Baz1a Bromodomain adjacent to zinc finger domain protein 1A in Mus musculus

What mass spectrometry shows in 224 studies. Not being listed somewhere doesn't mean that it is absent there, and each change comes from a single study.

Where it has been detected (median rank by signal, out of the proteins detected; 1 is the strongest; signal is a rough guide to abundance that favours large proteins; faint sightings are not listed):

activated CD4+ T cells: no. 380 of 4600 (2 studies, 360 to 390)
ML-1 cells: no. 590 of 7000 (1 study)
Th17 cells: no. 580 of 6000 (1 study)
lymph node T cells: no. 700 of 7000 (1 study)
blood progenitor cells: no. 840 of 8300 (1 study)
MH22a cells: no. 790 of 6300 (1 study)
MutuDC cells: no. 870 of 6400 (1 study)
Th2 cells: no. 990 of 7200 (2 studies, 420 to 1600)
bone marrow inflammatory monocytes: no. 990 of 6700 (1 study)
AML cells: no. 980 of 5600 (1 study)
round spermatids: no. 1000 of 6100 (2 studies, 360 to 1700)
bone marrow pro/pre-B cells: no. 890 of 4200 (1 study)
B cells: no. 1100 of 6000 (3 studies, 820 to 1400)
spleen B cells: no. 1100 of 5900 (2 studies, 1000 to 1200)
γδT17 cells: no. 1100 of 6100 (1 study)
B16-F10 cells: no. 1300 of 7400 (1 study)
spermatocytes: no. 1200 of 7000 (1 study)
E0771 cells: no. 1200 of 6000 (1 study)
activated B cells: no. 1300 of 7800 (2 studies, 1100 to 1600)
KP-1 cells: no. 920 of 3600 (1 study)
preCFU-E bone marrow progenitors: no. 1200 of 4400 (1 study)
LLC cells: no. 1400 of 5500 (1 study)
cytotoxic T cells: no. 1500 of 6600 (5 studies, 1100 to 1600)
lineage-negative bone marrow cells: no. 1200 of 4000 (1 study)
alveolar macrophages: no. 1200 of 4000 (1 study)
muscle satellite cells: no. 1000 of 2700 (1 study)
J774A.1 cells: no. 1500 of 5900 (1 study)
bone marrow monocytes: no. 1300 of 4100 (1 study)
colon epithelial cells: no. 1700 of 6800 (3 studies, 1600 to 4700)
spinal cord macrophages: no. 1900 of 8400 (1 study)
leukemia stem cells: no. 1600 of 6100 (2 studies, 1500 to 1700)
immortalized bone marrow-derived macrophages: no. 1600 of 5700 (2 studies, 730 to 2500)
preMegE bone marrow progenitors: no. 1400 of 4200 (1 study)
T cells: no. 1700 of 6100 (3 studies, 1500 to 1800)
gastruloids: no. 1600 of 5000 (1 study)
induced regulatory T cells: no. 1400 of 3800 (1 study)
mIMCD-3 cells: no. 1600 of 4700 (1 study)
KPK cells: no. 1500 of 3700 (1 study)
pre-B cells: no. 1400 of 3100 (1 study)
LM3 cells: no. 1900 of 5800 (1 study)
Ba/F3 cells: no. 1800 of 4900 (3 studies, 1600 to 2300)
LSK hematopoietic stem and progenitor cells: no. 1000 of 1500 (1 study)
T-cell blasts: no. 1700 of 4100 (1 study)
bone marrow-derived macrophages: no. 2100 of 6500 (3 studies, 2100 to 4500)
primary myoblasts: no. 1700 of 4100 (1 study)
Hoxb8-FL cells: no. 1400 of 2600 (1 study)
testis: no. 2000 of 5500 (8 studies, middle half 1600 to 3000)
Hoxb8 progenitor cells: no. 1900 of 4800 (1 study)
natural killer cells: no. 1900 of 4600 (1 study)
naive CD4+ T cells: no. 1800 of 4200 (2 studies, 1700 to 1800)
colon epithelium (Mus musculus with Citrobacter rodentium): no. 2200 of 6300 (1 study)
embryo head: no. 2400 of 7400 (1 study)
microglia: no. 2400 of 7000 (3 studies, 490 to 3400)
CGR8 cells: no. 2300 of 6000 (1 study)
blastocyst: no. 2000 of 4300 (4 studies, 1200 to 2500)
BMA3.1A7 cells: no. 2200 of 5500 (1 study)
NSC-34 cells: no. 2400 of 6300 (1 study)
CD8+ T cells: no. 2500 of 6700 (12 studies, middle half 1400 to 3100)
cortical GFP-negative cells: no. 1700 of 3200 (1 study)
spleen: no. 2700 of 7800 (8 studies, middle half 2300 to 3600)
lung neutrophils: no. 2000 of 4000 (2 studies, 1500 to 2400)
BV-2 cells: no. 2500 of 6200 (3 studies, 1700 to 3800)
immortalized macrophages: no. 2200 of 4900 (1 study)
lung adenocarcinoma cells: no. 2400 of 5500 (1 study)
bone marrow neutrophils: no. 2000 of 4000 (3 studies, 1400 to 2500)
MEF cells: no. 2300 of 5100 (1 study)
mast cells: no. 2600 of 6600 (1 study)
hematopoietic progenitor cells: no. 2600 of 6600 (1 study)
embryonic stem cells: no. 2600 of 6400 (11 studies, middle half 2100 to 3200)
blood basophils: no. 2000 of 3700 (1 study)
marginal zone B cells: no. 2300 of 4900 (1 study)
splenic marginal zone B cells: no. 2300 of 4900 (1 study)
forearm bone: no. 2600 of 6400 (1 study)
CD4+ T cells: no. 2800 of 7100 (7 studies, 1100 to 3600)
N9 microglia: no. 2700 of 6300 (1 study)
head: no. 2600 of 5800 (1 study)
CLU177 cells: no. 2200 of 4100 (1 study)
pelvis: no. 2700 of 6100 (1 study)
femur: no. 2800 of 6200 (1 study)
Hoxb8-derived neutrophils: no. 2200 of 3900 (1 study)
bone marrow: no. 2800 of 6200 (3 studies, 1500 to 4000)
muscle stem cells: no. 3000 of 6900 (1 study)
Pfa1 embryonic fibroblasts: no. 1900 of 2800 (1 study)
embryonic fibroblasts: no. 3000 of 6600 (12 studies, middle half 2200 to 3900)
AML12 cells: no. 2800 of 5600 (2 studies, 2300 to 3300)
RAW264.7 cells: no. 2800 of 5300 (3 studies, 2500 to 3200)
posterior presomitic mesoderm: no. 3400 of 7800 (1 study)
NIH-3T3 cells: no. 3200 of 6800 (2 studies, 2800 to 3700)
C2C12 cells: no. 3300 of 7200 (1 study)
pancreatic cancer organoids: no. 2800 of 5100 (1 study)
blood myeloid cells: no. 3000 of 6000 (1 study)
naive CD8+ T cells: no. 2700 of 4700 (2 studies)
neural stem cells: no. 3300 of 6500 (2 studies, 2600 to 4000)
intestinal organoids: no. 3000 of 5300 (2 studies, 2200 to 3800)
IMG microglial cells: no. 3600 of 7700 (2 studies, 3500 to 3800)
small intestine epithelium: no. 2900 of 4900 (1 study)
calvaria: no. 2800 of 4600 (1 study)
Pfa1 cells: no. 2700 of 4100 (1 study)
peritoneal exudate cells: no. 2900 of 4700 (1 study)
Hoxb8-derived macrophages: no. 3000 of 5100 (2 studies, 2000 to 4100)
fibroblasts: no. 3400 of 6400 (2 studies, 2900 to 4000)
small cell lung cancer cells: no. 3300 of 5700 (1 study)
B16 cells: no. 3200 of 5600 (1 study)
hepatocytes: no. 3600 of 7100 (2 studies, 3600 to 3700)
spermatogonia: no. 3800 of 7300 (1 study)
Hepa 1-6 cells: no. 3900 of 7800 (1 study)
thymus: no. 4100 of 7900 (2 studies, 3300 to 4800)
preosteoclasts: no. 3400 of 5600 (1 study)
splenic red pulp macrophages: no. 3700 of 6400 (1 study)
small intestine: no. 3900 of 6900 (1 study)
activated splenocytes: no. 3500 of 5000 (1 study)
embryo: no. 3900 of 5700 (1 study)
hepatoma cells: no. 4800 of 8600 (1 study)
intestinal epithelial cells: no. 4400 of 7300 (1 study)
anterior presomitic mesoderm: no. 4600 of 7500 (1 study)
MIN6 cells: no. 4800 of 8300 (1 study)
pluripotent stem cells: no. 4500 of 7000 (1 study)
cortical astrocytes: no. 4400 of 6500 (1 study)
somites: no. 4700 of 7500 (1 study)
kidney: no. 4800 of 7500 (2 studies, 4100 to 5500)
lung: no. 5100 of 8200 (4 studies, 4400 to 6600)
glomeruli: no. 5800 of 9700 (1 study)
colon: no. 6200 of 8800 (3 studies, 4900 to 6400)

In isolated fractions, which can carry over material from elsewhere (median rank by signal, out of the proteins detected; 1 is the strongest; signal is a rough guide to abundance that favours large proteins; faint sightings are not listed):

pachytene/diplotene/diakinesis spermatocytes, chromatin: no. 90 of 2000 (1 study)
embryonic stem cells, mitotic chromosomes: no. 170 of 3100 (1 study)
C2C12 cells, nucleus: no. 420 of 5800 (1 study)
leptotene/zygotene spermatocytes, chromatin: no. 260 of 1700 (1 study)
embryonic stem cells, chromatin: no. 520 of 4200 (3 studies, 490 to 1000)
embryonic stem cells, nuclear extract: no. 1100 of 3800 (1 study)
pluripotent stem cells, chromatin: no. 1400 of 5600 (1 study)
embryonic stem cells, nucleus: no. 1200 of 4200 (3 studies, 440 to 2000)

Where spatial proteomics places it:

nuclear chromatin: E14TG2a cells
chromatin: E14TG2a cells

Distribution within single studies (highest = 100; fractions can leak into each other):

blastocyst 100, morula 73, 8-cell embryo 55, 4-cell embryo 30, down to MII oocytes 18
microglia 100, BV-2 cells 86, cultured microglia 21
fractions of neural stem cells: nucleus 100, whole 13, cytosol 4
fractions of 4T1 cells: motile vesicles 100, blebbisomes 59, small extracellular vesicles 53, 2800 g pellet 18, down to large extracellular vesicles 18

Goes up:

8-cell embryo vs 4-cell embryo, in mouse oocytes and preimplantation embryos: 1.9x (n=3)
LPS + IL-4 stimulation vs naive, in primary B cells from mouse lymph nodes, activated in culture: 1.5x (n=3)
activated vs naive, in primary B cells from mouse lymph nodes: 1.6x (n=3)
LPS and IL-4 (24 h) vs naive, in CD19+ B cells sorted from lymph nodes of adult C57BL/6 mice: 1.5x (n=3)
TLR9 ligand added vs none, in wild-type B cells stimulated with anti-IgM and anti-CD40, in splenic CD23+ B cells from mice, purified and stimulated in vitro: 1.4x (n=4)
TLR9 ligand added vs none, in Rock1 knockout B cells stimulated with anti-IgM and anti-CD40, in splenic CD23+ B cells from mice, purified and stimulated in vitro: 1.3x (n=4)
anti-CD40 + IL-4 (40 h) vs naive, in B cells purified from lymph nodes of adult C57BL/6 mice: 1.5x (n=3)
anti-IgM + anti-CD40 (40 h) vs naive, in B cells purified from lymph nodes of adult C57BL/6 mice: 1.7x (n=3)
anti-IgM + anti-CD40 + IL-4 (40 h) vs naive, in B cells purified from lymph nodes of adult C57BL/6 mice: 1.8x (n=3)
anti-IgM + IL-4 (40 h) vs naive, in B cells purified from lymph nodes of adult C57BL/6 mice: 1.6x (n=3)
blastocyst vs full-grown oocyte, in blastocysts from C57BL/6J female x PWK/PhJ male mice, cultured in vitro from 8-cell embryos vs full-grown oocytes of C57BL/6J female mice: quantified only in Blastocyst (n=2)
CD3/CD28 activation for 24 h vs non-stimulated, empty vector, in primary CD4+ T cells from mice transduced with an empty vector: 1.6x (n=4)
CD3/CD28 activation for 48 h vs non-stimulated, empty vector, in primary CD4+ T cells from mice transduced with an empty vector: 1.9x (n=4)
CD3/CD28 stimulation for 48 h vs not stimulated, Foxk1 knockout, in CD8+ T cells from wild-type mice: 2.5x (n=4)
DSS colitis day 10 vs healthy, in decellularized extracellular matrix of colon from mice: 2.4x (n=5)
wild-type C. rodentium-attached cells (6 dpi) vs uninfected, in EpCAM+ colonic epithelial cells sorted from distal colon of C57BL/6 mice: 2.4x (n=3)
CRM12 C. rodentium-attached cells (6 dpi) vs uninfected, in EpCAM+ colonic epithelial cells sorted from distal colon of C57BL/6 mice: 2.3x (n=3)
treated vs untreated, in distal colon of mice: 1.5x (n=8)
CYLD-deficient vs wild-type, day 3 of reprogramming, in mouse embryonic fibroblasts and early iPSC colonies during reprogramming with Yamanaka factors: 1.5x (n=3)
CYLD-deficient vs wild-type, day 4 of reprogramming, in mouse embryonic fibroblasts and early iPSC colonies during reprogramming with Yamanaka factors: 2x (n=3)
day 3 vs day 0 of reprogramming, CYLD-deficient, in mouse embryonic fibroblasts and early iPSC colonies during reprogramming with Yamanaka factors: 1.8x (n=3)
2iL to serum/LIF for 1 day vs 2iL, in mouse E14Tg2a embryonic stem cells: 3.1x (n=3)
2iL to serum/LIF for 3 days vs 2iL, in mouse E14Tg2a embryonic stem cells: 1.7x (n=3)
2iL to serum/LIF for 7 days vs 2iL, in mouse E14Tg2a embryonic stem cells: 2x (n=3)
Pam3CSK4 priming then transfected Kdo2-lipid A vs untreated, in immortalized bone-marrow-derived macrophages from mice: quantified only in Primed + Kdo2 (n=3)
LPS (6 h) vs untreated, in immortalized mouse macrophages (wild type): 1.8x (n=3)
LPS (24 h) vs untreated, in immortalized mouse macrophages (wild type): 2x (n=3)
LPS (6 h) vs untreated, in MARCKS knockout cells, in immortalized mouse macrophages with CRISPR MARCKS knockout: 2.9x (n=3)
LPS (24 h) vs untreated, in MARCKS knockout cells, in immortalized mouse macrophages with CRISPR MARCKS knockout: 3.2x (n=3)
wild-type Citrobacter rodentium infection vs uninfected, in intestinal epithelial cells isolated from the colon of mice: 2.1x (n=2)
4 weeks vs 1 week of age, in kidney of C57BL/6J mice: 2.6x (n=10)
osmotic stress (sucrose 450 mosm/L, 24 h) vs control medium, both mock transfected, in mouse embryonic fibroblast (MEF) cells: 1.7x (n=5)
osmotic stress (sucrose 450 mosm/L, 24 h) vs control medium, both Bpgm knockdown, in mouse embryonic fibroblast (MEF) cells: 2x (n=5)
24 h activation with anti-CD3/CD28 vs resting, young mice, in naive CD4+ T cells purified from spleens of mice: quantified only in young activated (n=3)
cerulein-induced acute pancreatitis vs sham, in pancreas of mice: 1.7x (n=6)
siRNA knockdown vs negative control siRNA, in cultured NG2-positive pericytes from mouse skin: 2.3x (n=3)
early diplotene vs late pachytene spermatocytes, in sorted male germ cells from mouse testis: 1.9x (n=3)
activated (CD11a-positive) vs control (CD11a-negative) CD4+ T cells, in wild-type mice, in flow-sorted splenic CD4+ T cells from Plasmodium chabaudi-infected mice at day 6 of infection: 2.8x (n=3)

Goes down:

quizartinib (24 h) vs untreated, in mouse Ba/F3 cells expressing FLT3-ITD with the insertion in the juxtamembrane domain: 1.5x (n=4)
Compound 27 Elovl1 inhibitor (7 days) vs vehicle, in membrane fraction of bone marrow cells from INR leukemic mice co-cultured with bone marrow endothelial cells: 1.7x (n=3)
C. rodentium-attached vs non-attached cells, wild-type infection at 6 dpi, in EpCAM+ colonic epithelial cells sorted from distal colon of C57BL/6 mice: 1.3x (n=3)
Ctu1 knockout vs control, both with 50 nM rapamycin, in mouse EPP2 pancreatic cancer cells with doxycycline-induced Cas9: 1.7x (n=5)
Elp3 knockout vs control, both with 50 nM rapamycin, in mouse EPP2 pancreatic cancer cells with doxycycline-induced Cas9: 1.8x (n=5)
50 nM rapamycin (40 h) vs DMSO in Ctu1 knockout cells, in mouse EPP2 pancreatic cancer cells with doxycycline-induced Cas9: 1.7x (n=5)
50 nM rapamycin (40 h) vs DMSO in Elp3 knockout cells, in mouse EPP2 pancreatic cancer cells with doxycycline-induced Cas9: 1.6x (n=5)
48 h vs 0 h, in mouse embryonic stem cell-derived gastruloids: 6.4x (n=3)
72 h vs 0 h, in mouse embryonic stem cell-derived gastruloids: 4.7x (n=3)
96 h vs 0 h, in mouse embryonic stem cell-derived gastruloids: 3x (n=3)
120 h vs 0 h, in mouse embryonic stem cell-derived gastruloids: 2.8x (n=3)
6-AN/Cys@ZIF-8 (24 h) vs untreated, in mouse Hepa1-6 hepatoma cells: 1.6x (n=4)
differentiated enterocyte-like state (Wnt inhibition with IWP-2) vs crypt-like state (Wnt stimulation with CHIR99021), in mini-gut organoids grown from mouse Lgr5+ intestinal stem cells in Matrigel: 5x (n=3)
differentiated (Wnt inhibition, IWP-2) vs crypt-like (Wnt stimulation, CHIR99021), in mini-gut organoids grown in Matrigel from mouse Lgr5+ intestinal stem cells: 4.9x (n=3)
Coxiella burnetii infection vs uninfected, in extracellular vesicles from J774 mouse macrophage cultures: 1.8x
ethanol vs untreated, in wild-type cells, in mouse kidney medullary (KM) cells: quantified only in WT untreated (n=3)
IgE and IL-4 vs untreated, in cultured primary mouse mast cells: 1.6x (n=4)
IgE, IL-4 and IL-33 vs untreated, in cultured primary mouse mast cells: 1.6x (n=4)
round spermatids vs late diplotene spermatocytes, in sorted male germ cells from mouse testis: 2.3x (n=3)
early pachytene vs zygotene spermatocytes, in sorted male germ cells from mouse testis: 1.7x (n=3)

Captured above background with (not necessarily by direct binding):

EdU pulse-chase (2 h) vs DMSO control with 2 h chase, in streptavidin pull-downs of EdU-labelled DNA-bound proteins from murine polyomavirus-infected C57 mouse embryonic fibroblasts: quantified only in Chase EdU (n=5)
Klf2 pull-down vs control pull-down, in nuclear extracts of mouse embryonic stem cells incubated with beads: 4x (n=2, technical repeats)
Mta2-GFP pull-down vs untagged control pull-down, both after Mbd3 deletion, in anti-GFP pull-downs from nuclear extracts of mouse E14 embryonic stem cells: 2.7x (n=3, technical repeats)
flow-sorted mitotic chromosomes vs mitotic lysate pellet, in mitotic lysate pellet of metaphase-arrested mouse E14Tg2a embryonic stem cells: 6.8x (n=3)
Smarca5-FLAG pull-down vs untagged wild-type control pull-down, in anti-FLAG pull-downs from nuclear lysates of mouse embryonic stem cells: 11x (n=3)
SNF2H IP in wild-type cells vs mock IP in Snf2h knockout cells, in anti-SNF2H pull-downs from mouse embryonic stem cells: quantified only in Wild type (n=3)
Flag-SUZ12-L pull-down vs untagged Suz12 knockout, in anti-FLAG pull-downs from nuclear extracts of mouse embryonic stem cells: quantified only in SUZ12-L rescue (n=3)
POLE3-TurboID pull-down vs control, in streptavidin pull-downs of biotinylated proteins from S-phase synchronized mouse NIH3T3 cells: quantified only in POLE3 (n=2)

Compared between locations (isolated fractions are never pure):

MoVes vs small EVs, in extracellular vesicles from mouse 4T1 breast cancer cells: 2.1x higher (n=3)
MoVes vs large EVs, in extracellular vesicles from mouse 4T1 breast cancer cells: 4.5x higher (n=3)
GFP-positive interneurons vs GFP-negative cells, both sham, in Mus musculus: 3.3x higher (n=6)
nuclear extract vs cytosolic fraction, in fractions of E14 mouse embryonic stem cells: quantified only in Nuclear extract (n=2)
nucleus vs whole cell input, in mouse neural stem cells: 7.2x higher (n=4)
nucleus vs cytosol, in mouse neural stem cells: 24x higher (n=4)
pDC vs cDC1, in Mus musculus: 2.4x lower (n=4)
pDC vs cDC2, in Mus musculus: 1.7x lower (n=4)
exosomes vs parental cell lysate, in Mus musculus T-cell blasts: 6.9x lower (n=3)
exosomes vs parental cell lysate, in Mus musculus T-cell blasts: 2.6x lower (n=3)

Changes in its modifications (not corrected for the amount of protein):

S1339 phosphorylation (O88379): MEK inhibitor vs DMSO, in mouse Ba/F3 pro-B cells expressing JAK2 V617F: 3.8x lower (n=4)
S1339 phosphorylation (O88379): quizartinib (24 h) vs untreated, in mouse Ba/F3 cells expressing FLT3-ITD with the insertion in the tyrosine kinase domain: 3.2x lower (n=4)
S1352 phosphorylation (O88379): MEK inhibitor vs DMSO, in mouse Ba/F3 pro-B cells expressing JAK2 V617F: quantified only in DMSO (n=4)
S1352 phosphorylation (O88379): quizartinib (24 h) vs untreated, in mouse Ba/F3 cells expressing FLT3-ITD with the insertion in the juxtamembrane domain: 3.4x lower (n=4)
S1370 phosphorylation (O88379): EPO vs untreated, wild-type JAK2, in mouse Ba/F3 pro-B cells expressing JAK2: quantified only in WT untreated (n=4)
S1412 phosphorylation (O88379): quizartinib (24 h) vs untreated, in mouse Ba/F3 cells expressing FLT3-ITD with the insertion in the juxtamembrane domain: 1.8x lower (n=4)
S1412 phosphorylation (O88379): HBSS starvation (1 h) vs fed DMEM, in ULK1-re-expressing cells, in ULK1/ULK2 double knockout mouse embryonic fibroblasts: 1.7x lower (n=5)
S284 phosphorylation (O88379): day 3 vs day 1 after plating, wild-type Erk1, in mouse NIH3T3 cell clones stably expressing human Erk1: 3.9x lower (n=3)
S284 phosphorylation (O88379): day 3 vs day 1 after plating, Erk1 R84H, in mouse NIH3T3 cell clones stably expressing human Erk1: 3.9x lower (n=3)
S284 phosphorylation (O88379): day 3 vs day 1 after plating, Erk1 R84S, in mouse NIH3T3 cell clones stably expressing human Erk1: 2.5x lower (n=3)
S864 phosphorylation (O88379): Ybx1 shRNA knockdown vs non-targeting shRNA, in mouse Ba/F3 pro-B cells expressing JAK2 V617F: 3.9x higher (n=4)
T1366 and/or S1370 phosphorylation (O88379): quizartinib (24 h) vs untreated, in mouse Ba/F3 cells expressing FLT3-ITD with the insertion in the juxtamembrane domain: 2.5x lower (n=4)
T1366 and/or S1370 phosphorylation (O88379): day 3 vs day 1 after plating, wild-type Erk1, in mouse NIH3T3 cell clones stably expressing human Erk1: 2.4x lower (n=3)
T1366 and/or S1370 phosphorylation (O88379): day 3 vs day 1 after plating, Erk1 R84H, in mouse NIH3T3 cell clones stably expressing human Erk1: 2.2x lower (n=3)
T1413 phosphorylation (O88379): insulin (100 nM, 10 min) vs no insulin, in antimycin A-treated cells, in mouse 3T3-L1 adipocytes differentiated in culture: 2.2x lower (n=4)